Title: Proteome of undifferentiated human SH-SY5Y neuroblastoma cells [1-593 of 7119]

SH-SY5Y is a human neuroblastoma cell line that can be driven to differentiate into neuron-like cells. Here wild-type cells were grown in expansion medium without differentiation, and whole-cell extracts were profiled by label-free data-independent mass spectrometry. These cells were the parental controls in a study of how the deubiquitinase USP7, whose variants cause Hao-Fountain syndrome, supports neuronal differentiation.

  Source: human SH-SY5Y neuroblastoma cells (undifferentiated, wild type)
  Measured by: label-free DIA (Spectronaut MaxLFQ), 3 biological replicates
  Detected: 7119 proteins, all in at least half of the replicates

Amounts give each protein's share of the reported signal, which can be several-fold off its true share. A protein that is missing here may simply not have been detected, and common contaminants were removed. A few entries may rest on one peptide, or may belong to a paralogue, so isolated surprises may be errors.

gene	abundance (%)
H2AC4/H2AC25/H2AC6	5.4
ACTB	4
H2BC18	3.7
H4C1	2.7
TUBA1B	1.9
H3C1/H3-4/H3C15	1.8
EEF1A1	1.4
YWHAE	1.2
TUBB4B	1.1
GAPDH	0.98
VIM	0.86
H1-3	0.81
H1-5	0.77
HSP90AB1	0.73
PPIA	0.72
TUBB3	0.69
HSPA8	0.69
HSP90AA1	0.63
TUBB	0.54
HNRNPA2B1	0.52
CALM1/CALM2/CALM3	0.42
UBB	0.41
HSPE1	0.4
PKM	0.39
ENO1	0.38
HSP90B1	0.38
HNRNPC	0.38
HSPD1	0.38
HNRNPK	0.37
NME2	0.35
UCHL1	0.34
STMN1	0.34
HNRNPA1	0.33
TRAP1	0.32
HNRNPU	0.32
PGK1	0.31
ATP5F1A	0.31
EIF5A	0.3
DPYSL3	0.29
PFN1	0.28
NPM1	0.28
TPM4	0.28
PRDX6	0.27
LDHB	0.27
CFL1	0.26
NCL	0.26
HMGB1	0.26
HSPB1	0.25
HNRNPM	0.24
ACTA2	0.24
MIF	0.24
RAN	0.23
SLC25A6	0.23
RPS18	0.23
ATP5F1B	0.22
RPL4	0.22
RPS25	0.22
LDHA	0.21
MDH2	0.21
FSCN1	0.21
HNRNPD	0.21
PRDX1	0.21
EEF2	0.21
RPL27A	0.21
HSPA5	0.2
EIF4A1	0.19
HSPA1A/HSPA1B	0.19
TPI1	0.18
DDX39B	0.18
TPM3	0.18
PDIA6	0.18
HMGB2	0.18
GSTP1	0.17
NONO	0.17
RPS19	0.17
SRSF2	0.17
UBE2N	0.16
HNRNPA3	0.16
SFPQ	0.16
RPL7A	0.16
RPSA	0.16
CKB	0.15
PLIN2	0.15
PRDX2	0.15
PPIB	0.15
RPL7	0.15
RPS2	0.14
ISOC1	0.14
HNRNPH1	0.14
ARHGDIA	0.14
ACTBL2	0.14
SNU13	0.14
RPS13	0.14
PDIA3	0.13
HSPA9	0.13
RPS3	0.13
PARK7	0.13
TAGLN2	0.13
LGALS1	0.13
RPS10-NUDT3	0.12
ARF1	0.12
YWHAZ	0.12
RPS9	0.12
HDGF	0.12
RPS4X	0.12
LMNA	0.12
ALYREF	0.12
RPS6	0.12
RPL6	0.12
PDIA4	0.12
PTMA	0.12
ANXA5	0.12
TUFM	0.12
DDX5	0.12
PGAM1	0.12
RPS14	0.11
RPL18	0.11
STIP1	0.11
SET	0.11
RPL10A	0.11
GANAB	0.11
HNRNPR	0.11
KPNB1	0.11
H3-7	0.11
RPL8	0.11
DHX9	0.11
ANP32A	0.11
TAF15	0.11
PCBP2	0.11
AHCY	0.11
RPL15	0.11
CLTC	0.11
PARP1	0.11
CALR	0.11
CCT8	0.11
MDH1	0.11
PAICS	0.11
RPL13	0.1
NAP1L1	0.1
RPLP1	0.1
RBMX	0.1
S100A11	0.1
RELA	0.1
YWHAB	0.1
TUBB2A	0.1
RPL11	0.1
RPLP2	0.1
C1QBP	0.1
RPS15A	0.1
SOD1	0.1
RACK1	0.099
RPL23A	0.099
PHB1	0.097
RPL12	0.097
PRDX5	0.097
ALDOA	0.096
LRRC59	0.096
PTBP1	0.095
PHB2	0.095
CANX	0.095
UBA1	0.094
EEF1G	0.094
RPL19	0.093
EFTUD2	0.092
VCP	0.092
SRSF1	0.092
ILF3	0.092
PRDX4	0.092
RPL26	0.09
MACROH2A1	0.089
RPL13A	0.089
RBP1	0.087
RPL36	0.087
GDI2	0.087
TPM1	0.087
DPYSL5	0.086
ILF2	0.086
RPL5	0.085
SUB1	0.085
PRKCSH	0.085
SNRPE	0.085
RPL23	0.085
EIF4H	0.085
AKR1B1	0.084
DDX3X	0.084
RANBP1	0.084
RPS16	0.084
TKT	0.083
LMNB1	0.083
RPLP0	0.082
CCT3	0.082
MYH10	0.082
KHSRP	0.082
GPI	0.082
RPS11	0.081
NASP	0.081
PRDX3	0.081
CALU	0.081
PEBP1	0.08
UBE2V2	0.08
H2AC21	0.08
CAP1	0.079
TRIM28	0.078
XRCC5	0.078
SRSF7	0.078
RPS20	0.078
MT-CO2	0.077
SERBP1	0.077
RPL24	0.077
ANXA2	0.076
PABPC1	0.076
FUBP1	0.076
RPL17	0.075
TCP1	0.075
YBX1	0.075
RPL27	0.074
RUVBL2	0.074
YWHAG	0.074
CFL2	0.074
RPL22	0.072
HNRNPL	0.072
RPL3	0.072
JPT1	0.071
P4HB	0.071
PRKDC	0.071
COX5A	0.07
BANF1	0.07
FAU	0.07
ERH	0.069
PSME1	0.069
CSE1L	0.068
PGD	0.068
RPS26	0.067
TBCA	0.067
CCT6A	0.067
CCT2	0.067
TMPO	0.067
MATR3	0.066
HSD17B10	0.066
CCT5	0.066
RPL35A	0.066
SLC25A5	0.066
ACTN1	0.066
PCNA	0.065
SNRPGP15/SNRPG	0.065
SRSF6	0.065
CCT7	0.065
SNRPD2	0.065
CCT4	0.065
RUVBL1	0.065
RAC1	0.065
HYOU1	0.064
RPS3A	0.064
TUBB6	0.064
COX4I1	0.064
H2AZ1/H2AZ2	0.064
EEF1D	0.064
MYL6	0.064
DPYSL2	0.064
MARCKS	0.063
MTPN	0.063
SSB	0.062
SRSF3	0.062
GSTO1	0.062
PPP2R1A	0.062
HNRNPDL	0.061
PCBP1	0.061
IDH2	0.061
CLTA	0.06
UBE2I	0.06
FUS	0.059
SLC25A3	0.059
USP17L3/USP17L5/USP17L15/…	0.059
MYL12B/MYL12A	0.059
KHDRBS1	0.059
GLO1	0.059
SYNCRIP	0.058
GOT2	0.058
HNRNPH3	0.058
HSPA4	0.058
SERPINH1	0.057
RPS21	0.057
RPL32	0.057
DDX21	0.056
FEN1	0.056
ARF4	0.056
RPS7	0.056
PPP1CA	0.056
RTN4	0.056
RPS23	0.056
NEDD8-MDP1	0.055
PAFAH1B2	0.055
XRCC6	0.055
U2AF2	0.055
RAB7A	0.054
RPS12	0.054
PHGDH	0.053
RPL38	0.053
PTGES3	0.053
FASN	0.053
HNRNPAB	0.053
CDIPT	0.053
NAP1L4	0.053
RBBP7	0.053
DBN1	0.052
SNRNP70	0.052
ATP5MF-PTCD1	0.052
LMNB2	0.052
CTSD	0.052
RDX	0.052
PA2G4	0.051
SNRPD3	0.051
RPL35	0.051
ANP32B	0.051
ACLY	0.051
GDI1	0.05
SUPT16H	0.05
GTF2I	0.05
PDF	0.049
RPL28	0.049
SND1	0.049
DBI	0.049
SRP14	0.049
SSRP1	0.049
PTMS	0.048
RAB1A	0.048
TPT1	0.048
MYH9	0.048
SF3B2	0.048
NUDC	0.047
HINT1	0.047
CCAR2	0.047
CLIC1	0.047
ATP5PD	0.047
DYNC1H1	0.047
KHDRBS3	0.047
SF1	0.047
BOLA2	0.047
WDR1	0.046
PSMA7	0.046
MTHFD1	0.046
VDAC2	0.046
RALY	0.046
ANXA6	0.045
RGL2	0.045
RPS5	0.045
VAT1	0.045
USP5	0.045
SEPTIN9	0.045
HSPA2	0.045
CDC37	0.045
UBE2L3	0.044
PPA1	0.044
RPN1	0.044
SEPTIN7	0.044
SP100	0.044
KANSL1	0.044
DDAH2	0.044
RHOA	0.043
ATIC	0.043
APEX1	0.043
TALDO1	0.043
HNRNPF	0.043
RPL29	0.043
NUP205	0.043
FKBP4	0.043
EIF3C	0.043
MCM3	0.043
PFDN2	0.043
BLVRA	0.043
FLNA	0.043
SF3B1	0.042
NUTF2	0.042
RBM8A	0.042
ALDH18A1	0.042
AHSA1	0.041
COX5B	0.041
HMGN1	0.041
TOP2A	0.041
H1-10	0.041
CTTN	0.041
IPO7	0.041
SUMO3	0.041
GSPT1	0.041
SSBP1	0.041
SEPTIN2	0.041
HSPH1	0.041
SRP9	0.041
MACROH2A2	0.04
MARCKSL1	0.04
CAND1	0.04
DUT	0.04
MAT2A	0.04
SRI	0.039
CS	0.039
RPL31	0.039
C11orf96	0.039
RTL1	0.039
CNN3	0.038
BCAP31	0.038
RPL9	0.038
PSMC3	0.038
RPL21	0.038
RAB11FIP1	0.038
MAPRE1	0.038
KPNA2	0.038
RCC2	0.038
TIMM13	0.037
RNPS1	0.037
DBH	0.037
ELAVL1	0.037
HMGA1	0.037
AGK	0.037
RAD23A	0.037
ERP29	0.037
USP14	0.037
EIF3G	0.037
GART	0.037
DCTN2	0.037
TLN1	0.037
RPL10	0.037
DARS1	0.037
HMGB3	0.036
SF3B3	0.036
ACTR3B	0.036
RBBP4	0.036
UNC5B	0.036
EIF4B	0.036
SNRPF	0.036
SNRPA	0.036
FH	0.036
TAF1	0.036
PLD3	0.036
RAD23B	0.036
PSMD11	0.036
NACA	0.036
NPEPPS	0.035
CAD	0.035
SPTBN1	0.035
SPTAN1	0.035
ACTR3	0.035
TPD52L2	0.035
PSME3	0.035
RPS28	0.035
PSMB2	0.035
ETF1	0.035
EIF6	0.035
PSMC2	0.035
NUMA1	0.035
ACTN4	0.035
ARPC4	0.035
EIF3A	0.035
CHAMP1	0.035
DEK	0.035
CACYBP	0.034
HADHB	0.034
DHX15	0.034
MCM6	0.034
TXNDC5	0.034
PFKM	0.034
RARS1	0.034
RPL30	0.034
UPF2	0.034
IPO5	0.034
H1-4	0.034
ADH5	0.034
COPA	0.034
HNRNPA0	0.033
EZR	0.033
LRRC47	0.033
ZNF324	0.033
CYCS	0.033
LRPPRC	0.033
GNAS	0.033
SELENON	0.033
CNDP2	0.033
PHOX2A	0.033
PSMA1	0.033
IPO9	0.032
SEPTIN11	0.032
ATP5F1C	0.032
IARS1	0.032
CAPZA1	0.032
IGF2BP3	0.032
FKBP9	0.032
PSMC4	0.032
EIF2S1	0.032
IMPDH2	0.032
RTCB	0.032
COPB1	0.032
MARS1	0.032
FYN	0.031
HNRNPUL2	0.031
ISYNA1	0.031
EIF4A3	0.031
VCL	0.031
UBA2	0.031
RAB6A	0.031
GLUD1	0.031
PDAP1	0.031
APRT	0.031
NME1	0.031
KARS1	0.031
GLRX3	0.031
PSMC6	0.03
AHCYL1	0.03
WBP2	0.03
TMSB4X	0.03
SNRPA1	0.03
SRSF9	0.03
LSM3	0.03
PEPD	0.03
ACTR2	0.03
EPRS1	0.03
VARS1	0.03
AHNAK	0.03
HADH	0.03
RPS15	0.03
HDAC2	0.03
ATP1A1	0.03
PSMC1	0.03
LUC7L2	0.03
OLA1	0.03
NES	0.03
CDK6	0.029
ALCAM	0.029
ACTL6A	0.029
RSL1D1	0.029
NUCKS1	0.029
IMMT	0.029
RAB15	0.029
DDOST	0.029
MAP1B	0.029
GNB1	0.029
PSMC5	0.029
EIF2S2	0.029
SEC61B	0.029
ATP5PO	0.029
DPYSL4	0.029
BZW2	0.029
H1-2	0.029
H0YHG0	0.029
ACOT7	0.028
KIF5B	0.028
PPP2CA	0.028
OTUB1	0.028
EIF5	0.028
ELOB	0.028
GET3	0.028
ARPC2	0.028
ST13	0.028
HADHA	0.028
ATP2A2	0.028
PFN2	0.028
RAB11B	0.028
LASP1	0.028
U2AF1	0.028
SHMT2	0.028
VDAC1	0.028
RPS27	0.028
POM121	0.028
FAM98C	0.028
CBR1	0.028
DLST	0.028
UBE2V1	0.028
DDX17	0.027
EIF4G1	0.027
DDB1	0.027
TUBA4B	0.027
VAPA	0.027
TXNDC17	0.027
SORD	0.027
ITGB1	0.027
PSMD13	0.027
DDX49	0.027
ACAT2	0.027
EIF3B	0.027
ARL3	0.027
SNRNP200	0.027
TNPO1	0.027
ARHGEF25	0.027
RAB5C	0.027
MCM2	0.026
RPA1	0.026
MAGOHB	0.026
ABCB1	0.026
CBX3	0.026
LARS1	0.026
S100A6	0.026
NDUFA8	0.026
SF3A1	0.026
DDX1	0.026
TUBB4A	0.026

Histones, actin, tubulins and glycolytic enzymes lead the list, as expected for a whole-cell extract. Neuronal-lineage proteins such as tubulin beta-3 (TUBB3), UCHL1, stathmin and DPYSL3 are also among the most abundant, which fits the cells' neural crest origin.